**FAM234A – Family with sequence similarity 234 member A, Sus scrofa**

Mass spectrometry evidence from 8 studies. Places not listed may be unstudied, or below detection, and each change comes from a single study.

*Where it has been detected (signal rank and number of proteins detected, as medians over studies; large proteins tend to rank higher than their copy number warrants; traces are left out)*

- cecum  #820 of 3500 (1 study)
- duodenum  #880 of 3500 (1 study)
- kidney  #890 of 3300 (1 study)
- glomerulus  #860 of 1400 (1 study)
- pancreatic ductal organoids  #2900 of 8300 (1 study)
- liver  #2500 of 5600 (1 study)
- pancreas  #2700 of 6500 (2 studies, 2300 to 3200)
- proximal colon  #2200 of 3500 (1 study)
- jejunum  #2400 of 3500 (1 study)
- anterior pituitary cells  #3400 of 6400 (1 study)